# Mesocricetus auratus inorganic diphosphatase (Ppa2)

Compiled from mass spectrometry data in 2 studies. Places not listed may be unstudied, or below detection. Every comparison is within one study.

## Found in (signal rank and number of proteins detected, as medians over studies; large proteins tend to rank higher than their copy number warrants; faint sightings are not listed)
BHK-21 cells [#1300 of 7000 (1 study)]
inferior colliculus [#1400 of 5000 (1 study)]

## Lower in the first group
hamster BHK-21 fibroblast cells | 4 °C cold exposure vs 37 °C | 1.3x (n=4)